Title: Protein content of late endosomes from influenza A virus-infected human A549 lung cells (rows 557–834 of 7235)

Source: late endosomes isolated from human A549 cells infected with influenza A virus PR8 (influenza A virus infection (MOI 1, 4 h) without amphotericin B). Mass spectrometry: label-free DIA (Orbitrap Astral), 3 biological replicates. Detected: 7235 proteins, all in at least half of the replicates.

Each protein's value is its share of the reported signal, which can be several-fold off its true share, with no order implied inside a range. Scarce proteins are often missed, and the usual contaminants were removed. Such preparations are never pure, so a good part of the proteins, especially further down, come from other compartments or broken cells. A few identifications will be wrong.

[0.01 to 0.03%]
gene name	description	annotated in
AARS1	Alanine--tRNA ligase, cytoplasmic	cytoplasm and nucleus
ABCA1	Phospholipid-transporting ATPase ABCA1	cell membrane and endosome
ABCC2	ATP-binding cassette sub-family C member 2	apical cell membrane
ABCC4	ATP-binding cassette sub-family C member 4	basolateral cell membrane and apical cell membrane
ABCD4	Lysosomal cobalamin transporter ABCD4	endoplasmic reticulum and lysosome
ACTN2	Alpha-actinin-2	cytoplasm and myofibril
ACTN3	Alpha-actinin-3	
ACTR3	Actin-related protein 3	cytoplasm and cytoskeleton
ADAM17	Disintegrin and metalloproteinase domain-containing protein 17	cell membrane
AHCYL1	S-adenosylhomocysteine hydrolase-like protein 1	endoplasmic reticulum and cytoplasm
AIFM2	Ferroptosis suppressor protein 1	lipid droplet and cell membrane
AKR1C2	Aldo-keto reductase family 1 member C2	cytoplasm and cytosol
ALDH7A1	Alpha-aminoadipic semialdehyde dehydrogenase	cytoplasm and cytosol
ANO6	Anoctamin-6	cell membrane
ANXA3	Annexin A3	
AP1B1	AP-1 complex subunit beta-1	Golgi and cytoplasmic vesicle
APEH	Acylamino-acid-releasing enzyme	cytoplasm
APH1A	Gamma-secretase subunit APH-1A	endoplasmic reticulum and Golgi
APOD	Apolipoprotein D	secreted
ARF3	ADP-ribosylation factor 3	Golgi and cytoplasm
ARPC5	Actin-related protein 2/3 complex subunit 5	cytoplasm and cytoskeleton
ARSL	Arylsulfatase L	Golgi
ATG2A	Autophagy-related protein 2 homolog A	preautophagosomal structure membrane and lipid droplet
ATP11C	Phospholipid-transporting ATPase IG	cell membrane and endoplasmic reticulum
ATP13A2	Polyamine-transporting ATPase 13A2	lysosome and late endosome membrane
ATP2B4	Plasma membrane calcium-transporting ATPase 4	cell membrane and cell projection
ATP5F1A	ATP synthase F(1) complex subunit alpha, mitochondrial	mitochondrion and cell membrane
ATP5MG	ATP synthase F(0) complex subunit g, mitochondrial	mitochondrion
ATP6V1C1	V-type proton ATPase subunit C 1	cytoplasmic vesicle and secretory vesicle
ATP7A	Copper-transporting ATPase 1	Golgi and cell membrane
ATRAID	All-trans retinoic acid-induced differentiation factor	nucleus and cell membrane
BAD	Bcl2-associated agonist of cell death	mitochondrion and cytoplasm
BLMH	Bleomycin hydrolase	cytoplasm and cytoplasmic granule
BLOC1S1	Biogenesis of lysosome-related organelles complex 1 subunit 1	mitochondrion and cytoplasm
BLVRB	Flavin reductase (NADPH)	cytoplasm
C1QBP	Complement component 1 Q subcomponent-binding protein, mitochondrial	mitochondrion and nucleus
C3	Complement C3	secreted and cell surface
CA3	Carbonic anhydrase 3	cytoplasm
CAPN2	Calpain-2 catalytic subunit	cytoplasm and cell membrane
CAPN7	Calpain-7	nucleus
CASK	Peripheral plasma membrane protein CASK	nucleus and cytoplasm
CAT	Catalase	peroxisome
CAVIN3	Caveolae-associated protein 3	cytoplasm and membrane
CCT8	T-complex protein 1 subunit theta	cytoplasm and cytoskeleton
CCZ1B/CCZ1	Vacuolar fusion protein CCZ1 homolog B	lysosome
CD46	Membrane cofactor protein	cytoplasmic vesicle and secretory vesicle
CD81	CD81 antigen	cell membrane and basolateral cell membrane
CDH2	Cadherin-2	cell membrane and sarcolemma
CELSR1	Cadherin EGF LAG seven-pass G-type receptor 1	cell membrane
CISD2	CDGSH iron-sulfur domain-containing protein 2	endoplasmic reticulum and mitochondrion
CLN5	Bis(monoacylglycero)phosphate synthase CLN5	lysosome and membrane
CLPTM1	Putative lipid scramblase CLPTM1	membrane
CLU	Clusterin	secreted and cytoplasm
COX4I1	Cytochrome c oxidase subunit 4 isoform 1, mitochondrial	mitochondrion
COX5B	Cytochrome c oxidase subunit 5B, mitochondrial	mitochondrion
CPS1	Carbamoyl-phosphate synthase [ammonia], mitochondrial	mitochondrion and nucleus
CPVL	Probable serine carboxypeptidase CPVL	
CSNK1G3	Casein kinase I isoform gamma-3	cytoplasm
CST3	Cystatin-C	secreted
CTSL	Procathepsin L	lysosome and apical cell membrane
CYB561A3	Lysosomal membrane ascorbate-dependent ferrireductase CYB561A3	late endosome membrane and lysosome
CYB5A	Cytochrome b5	endoplasmic reticulum and microsome membrane
DAD1	Dolichyl-diphosphooligosaccharide--protein glycosyltransferase subunit DAD1	endoplasmic reticulum
DAGLB	Diacylglycerol lipase-beta	cell membrane
DBN1	Drebrin	cytoplasm and cell projection
DCN	Decorin	secreted and extracellular space
DDX17	Probable ATP-dependent RNA helicase DDX17	nucleus and nucleolus
DDX5	Probable ATP-dependent RNA helicase DDX5	nucleus and nucleolus
DES	Desmin	cytoplasm and myofibril
DHCR7	7-dehydrocholesterol reductase	endoplasmic reticulum
DHRSX	Polyprenol dehydrogenase	lipid droplet and secreted
DKFZp686J1372	Tropomyosin 3	
DPP3	Dipeptidyl peptidase 3	cytoplasm and cytosol
DYNC1H1	Cytoplasmic dynein 1 heavy chain 1	cytoplasm and cytoskeleton
EIF2S1	Eukaryotic translation initiation factor 2 subunit 1	cytoplasm and stress granule
ELMOD2	ELMO domain-containing protein 2	
EMD	Emerin	nucleus
ENPP4	Bis(5'-adenosyl)-triphosphatase ENPP4	cell membrane
EPHB2	Ephrin type-B receptor 2	cell membrane and cell projection
ERGIC1	Endoplasmic reticulum-Golgi intermediate compartment protein 1	endoplasmic reticulum and Golgi
ERLIN1	Erlin-1	endoplasmic reticulum
ERP44	Endoplasmic reticulum resident protein 44	endoplasmic reticulum
ETF1	Eukaryotic peptide chain release factor subunit 1	cytoplasm
FARP1	FERM, ARHGEF and pleckstrin domain-containing protein 1	cell membrane and synapse
FDPS	Farnesyl pyrophosphate synthase	cytoplasm
FKBP15	FK506-binding protein 15	cytoplasm and cell projection
FLVCR1	Choline/ethanolamine transporter FLVCR1	cell membrane and mitochondrion
FSCN1	Fascin	cytoplasm and cytosol
GNAI3	Guanine nucleotide-binding protein G(i) subunit alpha-3	cytoplasm and cell membrane
GOLM1	Golgi membrane protein 1	Golgi
GPRC5C	G-protein coupled receptor family C group 5 member C	cell membrane and cytoplasmic vesicle membrane
GPX8	Probable glutathione peroxidase 8	membrane
GRAMD1A	Protein Aster-A	endoplasmic reticulum and cell membrane
GSTO1	Glutathione S-transferase omega-1	cytoplasm and cytosol
GUSB	Beta-glucuronidase	lysosome
GYG1	Glycogenin-1	cytoplasm and nucleus
H2BC12L	Histone H2B type F-S	nucleus and chromosome
HAVCR1	Hepatitis A virus cellular receptor 1	cell membrane
HNRNPA1	Heterogeneous nuclear ribonucleoprotein A1	nucleus and cytoplasm
HNRNPD	Heterogeneous nuclear ribonucleoprotein D0	nucleus and cytoplasm
HSD17B11	Estradiol 17-beta-dehydrogenase 11	endoplasmic reticulum and lipid droplet
HSD17B4	Peroxisomal multifunctional enzyme type 2	peroxisome
HSPA4	Heat shock 70 kDa protein 4	cytoplasm
HSPA6	Heat shock 70 kDa protein 6	
HSPA9	Stress-70 protein, mitochondrial	mitochondrion and nucleus
ICAM1	Intercellular adhesion molecule 1	membrane
IDUA	Alpha-L-iduronidase	lysosome
IGF1R	Insulin-like growth factor 1 receptor	cell membrane
IMPDH2	Inosine-5'-monophosphate dehydrogenase 2	cytoplasm and nucleus
INA	Alpha-internexin	
IQGAP1	Ras GTPase-activating-like protein IQGAP1	cell membrane and nucleus
JTB	Protein JTB	membrane and mitochondrion
K4EN11	GAPDH	
KCT2	Keratinocyte-associated transmembrane protein 2	membrane
KPNB1	Importin subunit beta-1	cytoplasm and nucleus
LBR	Delta(14)-sterol reductase LBR	nucleus and endoplasmic reticulum
LCN2	Neutrophil gelatinase-associated lipocalin	secreted and cytoplasmic granule lumen
LIN7C	Protein lin-7 homolog C	cell membrane and basolateral cell membrane
LSS	Lanosterol synthase	endoplasmic reticulum
LUM	Lumican	secreted and extracellular space
MACROH2A1	Core histone macro-H2A.1	nucleus and chromosome
MANBA	Beta-mannosidase	lysosome
MARCKSL1	MARCKS-related protein	cytoplasm and cytoskeleton
MAT2A	S-adenosylmethionine synthase isoform type-2	
MDH2	Malate dehydrogenase, mitochondrial	mitochondrion
MET	Hepatocyte growth factor receptor	membrane and secreted
MFSD12	Major facilitator superfamily domain-containing protein 12	melanosome membrane and lysosome
MIF	Macrophage migration inhibitory factor	secreted and cytoplasm
MISP	Mitotic interactor and substrate of PLK1	cell junction and focal adhesion
MMP15	Matrix metalloproteinase-15	membrane
MOSPD2	Motile sperm domain-containing protein 2	endoplasmic reticulum
MREG	Melanoregulin	apical cell membrane and melanosome membrane
MYL12B/MYL12A	Myosin regulatory light chain 12B	
MYL3	Myosin light chain 3	
MYL9	Myosin regulatory light polypeptide 9	cytoplasm and cytoskeleton
MYO1C	Unconventional myosin-Ic	cytoplasm and nucleus
NAAA	N-acylethanolamine-hydrolyzing acid amidase	lysosome and membrane
NAF1	Nef-associated factor 1 SNP	
NAGLU	Alpha-N-acetylglucosaminidase	lysosome
NCCRP1	F-box only protein 50	cytoplasm
NCEH1	Neutral cholesterol ester hydrolase 1	cell membrane and microsome
NEDD4	E3 ubiquitin-protein ligase NEDD4	cytoplasm and nucleus
NEURL4	Neuralized-like protein 4	cytoplasm and cytoskeleton
NRP2	Neuropilin-2	membrane and secreted
NUP93	Nuclear pore complex protein Nup93	nucleus and nuclear pore complex
P2RX4	P2X purinoceptor 4	cell membrane and lysosome
PAFAH1B3	Platelet-activating factor acetylhydrolase IB subunit alpha1	cytoplasm
PALS2	Protein PALS2	membrane
PARK7	Parkinson disease protein 7	cell membrane and cytoplasm
PCNA	Proliferating cell nuclear antigen	nucleus
PGK1	Phosphoglycerate kinase 1	cytoplasm and cytosol
PHB1	Prohibitin 1	mitochondrion and nucleus
PIGR	Polymeric immunoglobulin receptor	cell membrane and secreted
PIP4P2	Type 2 phosphatidylinositol 4,5-bisphosphate 4-phosphatase	late endosome membrane and lysosome
PLA2G15	Lysosomal phospholipase A and acyltransferase	lysosome and secreted
PLBD1	Phospholipase B-like 1	lysosome
PLD1	Phospholipase D1	cytoplasm and perinuclear region
PLS3	Plastin-3	cytoplasm
PON2	Serum paraoxonase/arylesterase 2	membrane
PPP3CA	Protein phosphatase 3 catalytic subunit alpha	cytoplasm and cell membrane
PPT1	Palmitoyl-protein thioesterase 1	lysosome and secreted
PRDX6	Peroxiredoxin-6	cytoplasm and lysosome
PRXL2A	Peroxiredoxin-like 2A	cytoplasm and secreted
PSEN1	Presenilin-1	endoplasmic reticulum and Golgi
PSMA2	Proteasome subunit alpha type-2	cytoplasm and nucleus
PSMA5	Proteasome subunit alpha type-5	cytoplasm and nucleus
PSMB3	Proteasome subunit beta type-3	cytoplasm and nucleus
PSMB6	Proteasome subunit beta type-6	cytoplasm and nucleus
PSMC2	26S proteasome regulatory subunit 7	cytoplasm
PSMC5	26S proteasome regulatory subunit 8	cytoplasm and nucleus
PSMD14	26S proteasome non-ATPase regulatory subunit 14	
PTGFRN	Prostaglandin F2 receptor negative regulator	endoplasmic reticulum and Golgi
Q9H2J9	DC39	
QSOX2	Sulfhydryl oxidase 2	membrane and secreted
RAB23	Ras-related protein Rab-23	cell membrane and cytoplasm
RAB27A	Ras-related protein Rab-27A	membrane and melanosome
RAB5B	Ras-related protein Rab-5B	cell membrane and early endosome membrane
RAB6B	Ras-related protein Rab-6B	Golgi and endoplasmic reticulum
RAC1	Ras-related C3 botulinum toxin substrate 1	cell membrane and melanosome
RAP1BL/RAP1B	Ras-related protein Rap-1b-like protein	cell membrane and cytoplasm
RDH11	Retinol dehydrogenase 11	endoplasmic reticulum
RDH14	Retinol dehydrogenase 14	
RDX	Radixin	cell membrane and cytoplasm
RETREG3	Reticulophagy regulator 3	endoplasmic reticulum
RHOA	Transforming protein RhoA	cell membrane and cytoplasm
RHOG	Rho-related GTP-binding protein RhoG	cell membrane
RNF13	E3 ubiquitin-protein ligase RNF13	endoplasmic reticulum and late endosome membrane
RNF149	E3 ubiquitin-protein ligase RNF149	membrane
RPL10	Large ribosomal subunit protein uL16	cytoplasm
RPL11	Large ribosomal subunit protein uL5	nucleus and nucleolus
RPL14	Large ribosomal subunit protein eL14	cytoplasm
RPL21	Large ribosomal subunit protein eL21	cytoplasm and cytosol
RPL24	Large ribosomal subunit protein eL24	cytoplasm
RPL29	Large ribosomal subunit protein eL29	cytoplasm
RPL6	Large ribosomal subunit protein eL6	cytoplasm and cytosol
RPL9	Large ribosomal subunit protein uL6	cytoplasm
RPS10	Small ribosomal subunit protein eS10	cytoplasm and nucleus
RPS12	Small ribosomal subunit protein eS12	cytoplasm and nucleus
RPS15A	Small ribosomal subunit protein uS8	cytoplasm and nucleus
RPS16	Small ribosomal subunit protein uS9	cytoplasm and nucleus
RPS18	Small ribosomal subunit protein uS13	cytoplasm
RPS27	Small ribosomal subunit protein eS27	cytoplasm and nucleus
RPS3	Small ribosomal subunit protein uS3	cytoplasm and nucleus
RPS3A	Small ribosomal subunit protein eS1	cytoplasm and nucleus
RPSA	Small ribosomal subunit protein uS2	cell membrane and cytoplasm
RPTOR	Regulatory-associated protein of mTOR	lysosome and cytoplasm
RRAGC	Ras-related GTP-binding protein C	cytoplasm and nucleus
RRBP1	Ribosome-binding protein 1	endoplasmic reticulum
RSPRY1	RING finger and SPRY domain-containing protein 1	secreted
RUVBL1	RuvB-like 1	nucleus and nucleoplasm
RUVBL2	RuvB-like 2	nucleus and nucleoplasm
SACM1L	Phosphatidylinositol-3-phosphatase SAC1	endoplasmic reticulum and Golgi
SCCPDH	Saccharopine dehydrogenase-like oxidoreductase	
SCD	Stearoyl-CoA desaturase	endoplasmic reticulum
SCYL3	Protein-associating with the carboxyl-terminal domain of ezrin	cytoplasm and Golgi
SEC11A	Signal peptidase complex catalytic subunit SEC11A	endoplasmic reticulum
SEPTIN9	Septin-9	cytoplasm and cytoskeleton
SERPINB9	Serpin B9	cytoplasm
SIAE	Sialate O-acetylesterase	lysosome and cytoplasm
SLC12A7	Solute carrier family 12 member 7	cell membrane
SLC30A1	Proton-coupled zinc antiporter SLC30A1	cell membrane and basolateral cell membrane
SLC35B2	Adenosine 3'-phospho 5'-phosphosulfate transporter 1	Golgi
SLC35F6	Solute carrier family 35 member F6	mitochondrion and lysosome
SLC38A1	Sodium-coupled neutral amino acid symporter 1	cell membrane
SLC39A1	Zinc transporter ZIP1	cell membrane and endoplasmic reticulum
SLC39A6	Zinc transporter ZIP6	cell membrane and cell projection
SLC44A1	Choline transporter-like protein 1	cell membrane and mitochondrion
SLC8B1	Mitochondrial sodium/calcium exchanger protein	mitochondrion
SLC9A8	Sodium/hydrogen exchanger 8	Golgi and endosome
SND1	Staphylococcal nuclease domain-containing protein 1	cytoplasm and nucleus
SNRPD2	Small nuclear ribonucleoprotein Sm D2	cytoplasm and cytosol
SNX3	Sorting nexin-3	early endosome and cytoplasmic vesicle
SPAST	Spastin	membrane and endoplasmic reticulum
SPECC1	Cytospin-B	nucleus and membrane
SPG21	Maspardin	cytoplasm and cytosol
SPRYD7	SPRY domain-containing protein 7	
SRM	Spermidine synthase	
ST13	Hsc70-interacting protein	cytoplasm
STT3B	Dolichyl-diphosphooligosaccharide--protein glycosyltransferase subunit STT3B	endoplasmic reticulum
STUB1	E3 ubiquitin-protein ligase CHIP	cytoplasm and nucleus
STX6	Syntaxin-6	Golgi and recycling endosome membrane
STXBP1	Syntaxin-binding protein 1	cytoplasm and cytosol
STXBP3	Syntaxin-binding protein 3	cytoplasm and cytosol
SUCO	SUN domain-containing ossification factor	rough endoplasmic reticulum membrane
SYTL4	Synaptotagmin-like protein 4	membrane and cell membrane
TALDO1	Transaldolase	nucleus and cytoplasm
TARS1	Threonine--tRNA ligase 1, cytoplasmic	cytoplasm
TCP1	T-complex protein 1 subunit alpha	cytoplasm and cytosol
TGFBI	Transforming growth factor-beta-induced protein ig-h3	secreted and extracellular space
TKT	Transketolase	
TM9SF3	Transmembrane 9 superfamily member 3	membrane
TMED7	Transmembrane emp24 domain-containing protein 7	endoplasmic reticulum and Golgi
TMEM30A	Cell cycle control protein 50A	membrane and cell membrane
TMEM50A	Transmembrane protein 50A	membrane
TMEM51	Transmembrane protein 51	membrane
TMEM63A	Mechanosensitive cation channel TMEM63A	lysosome and early endosome membrane
TMX3	Protein disulfide-isomerase TMX3	endoplasmic reticulum
TMX4	Thioredoxin-related transmembrane protein 4	nucleus and endoplasmic reticulum
TOMM40	Mitochondrial import receptor subunit TOM40 homolog	mitochondrion
TPD52L2	Tumor protein D54	
TPM3	Tropomyosin alpha-3 chain	cytoplasm and cytoskeleton
TTC5	Tetratricopeptide repeat protein 5	nucleus and cytoplasm
TUBA4A	Tubulin alpha-4A chain	cytoplasm and cytoskeleton
TUBB4A	Tubulin beta-4A chain	cytoplasm and cytoskeleton
TUFM	Elongation factor Tu, mitochondrial	mitochondrion
TXNDC12	Thioredoxin domain-containing protein 12	endoplasmic reticulum
TXNDC5	Thioredoxin domain-containing protein 5	endoplasmic reticulum
UBTD1	Ubiquitin domain-containing protein 1	
UGGT1	UDP-glucose:glycoprotein glucosyltransferase 1	endoplasmic reticulum
VANGL1	Vang-like protein 1	cell membrane
VCP	Transitional endoplasmic reticulum ATPase	cytoplasm and cytosol
VPS13C	Intermembrane lipid transfer protein VPS13C	mitochondrion and lipid droplet
VPS33A	Vacuolar protein sorting-associated protein 33A	cytoplasmic vesicle and late endosome membrane
VPS35L	VPS35 endosomal protein-sorting factor-like	membrane and endosome
VPS45	Vacuolar protein sorting-associated protein 45	Golgi and endosome membrane
WASHC5	WASH complex subunit 5	cytoplasm and cytosol
XRCC6	X-ray repair cross-complementing protein 6	nucleus and chromosome
YES1	Tyrosine-protein kinase Yes	cell membrane and cytoplasm